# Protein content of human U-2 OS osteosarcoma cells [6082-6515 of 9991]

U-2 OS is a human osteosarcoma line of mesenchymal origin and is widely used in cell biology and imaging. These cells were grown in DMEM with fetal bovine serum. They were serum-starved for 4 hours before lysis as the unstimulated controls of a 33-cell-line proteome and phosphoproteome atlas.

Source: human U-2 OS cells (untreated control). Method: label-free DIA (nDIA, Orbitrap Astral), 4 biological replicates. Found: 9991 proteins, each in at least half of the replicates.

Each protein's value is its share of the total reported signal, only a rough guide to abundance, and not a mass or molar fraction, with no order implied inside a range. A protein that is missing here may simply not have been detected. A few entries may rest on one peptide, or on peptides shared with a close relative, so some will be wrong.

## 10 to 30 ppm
ABCD1; ABHD17A; ABHD6; ADAMTS7; ADCK5; ADCY6; ADPRH; AEBP2; AFTPH; AGPAT1; AGTPBP1; AJUBA.
AKIRIN2; ALKBH6; ANKRD13D; ANKRD50; AP3M2; AP4B1; AP5S1; APLF; ARHGEF39; ARHGEF6; ARID4B; ARL6.
ASPM; ATAD5; ATF6B; ATP11A; ATP6V0D2; B4GALNT1; BAD; BAG1; BCL2L12; BCL7C; BPGM; BRD9.
BRMS1L; C1orf50; C2CD4C; C3; CACNB3; CACUL1; CARD10; CASZ1; CCDC174; CCDC186; CCNDBP1; CCNT2.
CD200; CDAN1; CDCA2; CDK11A; CDR2; CENPK; CENPV; CEP170B; CEP350; CERS6; CHKA; CHMP4C.
CHPF2; CKS2; CLCN3; CLK2; CMIP; CMTM7; COBLL1; COX16; CPM; CRADD; CREG1; CRTC3.
CYBRD1; DAAM1; DAP; DCBLD1; DDC; DDX60L; DENND2B; DENND4A; DHDDS; DMXL2; DPH6; DROSHA.
DSTYK; DTL; DTNA; DTX2; DVL3; DXO; EDRF1; EEF2K; EIF5A2; ELF2; ENG; EPHX2.
ERBB2; ERC2; ERO1B; ESS2; F8A1; FAM169A; FAM83G; FAT1; FBXL19; FBXO17; FBXO4; FBXW11.
FBXW9; FGL2; FLVCR1; FMNL1; FOXP4; GABPB1; GEN1; GFOD2; GGT1; GKAP1; GLCCI1; GLCE.
GLT8D1; GMEB1; GMNN; GNG11; GOLGA1; GPAM; GPAT3; GPATCH1; GPS2; GPSM1; GRIP1; GRPEL2.
GSTT2; H6PD; HAUS1; HDDC3; HINT3; HSP90AA4P; HSPA6; IGFBP7; IL18R1; INPP5A; IQCB1; JAK1.
KCTD10; KDM4A; KDM6B; KIAA0930; KIF7; KLHL22; KLHL9; KMT2D; LETMD1; LPGAT1; LRATD2; LRCH1.
LTBP1; MAGI1; MAN1A2; MAP7D3; MAPK9; MAST2; MBD4; MBOAT2; MCC; MCL1; MED11; MED21.
MED27; MED28; MED6; MED7; METTL2A; MEX3D; MIF4GD; MINDY3; MKRN2; MLLT1; MRPL32; MRPL35.
MRPL51; MRPL54; MSMO1; MSRB3; MT-CO3; MT-CYB; MTF2; MTG2; MTMR3; MTNAP1; MTSS2; MTUS1.
NAGLU; NAT1; NAV1; NBR1; NCAPH2; NCOR1; NDUFAF1; NEIL2; NFKBIE; NGRN; NOM1; NOMO1.
NOTCH3; NPR2; NSL1; NSMAF; NSUN6; OPHN1; ORMDL2; OSBPL6; OSTM1; PANK1; PATJ; PCGF1.
PCGF6; PCOLCE; PEDS1; PEX13; PI4K2B; PI4KB; PID1; PIGBOS1; PKIG; PLA2G4A; PLCG2; PLPP6.
PNMA1; PNPLA4; POGK; POT1; PPDPF; PPFIA3; PRDM10; PRDM2; PRMT6; PRR36; PSEN1; PUS10.
PWWP2A; R3HCC1; RAB11A; RAB5IF; RABL2A; RAI1; RBM24; RBM45; RECQL5; REEP6; RELB; RELL1.
RFX3; RFX5; RLF; RMND5A; RNF113A; ROBO1; RP9; RPAP2; RPS6KA2; RRN3; RTN4RL2; SCD5.
SCYL3; SDHC; SEC11C; SELENOM; SEMA7A; SESN2; SETMAR; SH3D19; SHFL; SIKE1; SIRT2; SLC15A4.
SLC30A9; SLC35F2; SLIT1; SMG7; SNAP25; SNRNP48; SPICE1; SPINDOC; SSC4D; STAT5B; SUV39H1; SV2A.
SVBP; SYS1; TADA3; TAF10; TAF12; TAF1A; TAF8; TANC2; TBC1D9; TCEAL3; TEAD3; TEFM.
TENT4B; TFPI; THAP12; TLE5; TMEM135; TMEM164; TMEM231; TMEM63A; TMEM68; TMEM9; TNFAIP2; TOR3A.
TP53; TRIT1; TSEN2; TSPAN14; TSR2; TTC13; TTC9; TTN; TTYH3; TYW3; UBE2J1; UBR3.
UCK1; UIMC1; UNK; UPF3A; USP25; USP42; USP6NL; VPS13B; VPS37C; VPS8; WBP4; WDR19.
WDR37; WDR47; WWTR1; XXYLT1; ZBTB11; ZBTB43; ZNF292; ZNF385A; ZNF644; ZNF768; ZNF800.

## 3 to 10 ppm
ALDH1L1; AP4S1; ARHGAP10; ARK2N; ATRN; BECN1; BORCS6; C19orf47; CARD11; CC2D2A; CCDC102A; CDK17; CENPI; CEP85; CFAP36.
CHPF; CLDN4; COX11; DAB2IP; DAXX; DCAF11; DCAF16; DNAJC14; DTWD2; EDEM3; EEF1AKMT4; FAIM; FBXL20; FBXO21; FGD4.
FGFR1OP2; FHIT; FPGT; GAS2L1; GRAMD1A; GRB10; HABP4; HJURP; HPS5; IFT122; KANSL1; KAT6A; KCNJ10; KCNN4; KRT2.
LPIN2; MAP2K7; MELK; MKLN1; MMP24; MSL1; MTARC2; MTCL1; MTMR4; NEGR1; NTAN1; NTAQ1; PARL; PHF20L1; PIGG.
PSTPIP2; PTGS1; RALGPS2; RANGRF; RASA3; RMI2; SDHAF2; SIRT6; SLC25A29; SZT2; TAF1L; TLK1; TMPPE; TNS2; TOGARAM1.
TRAPPC6B; TRIM36; TSC22D2; TTF1; UHRF2; ULK3; UVRAG; VANGL2; WDCP; ZCCHC17; ZEB1; ZNF813.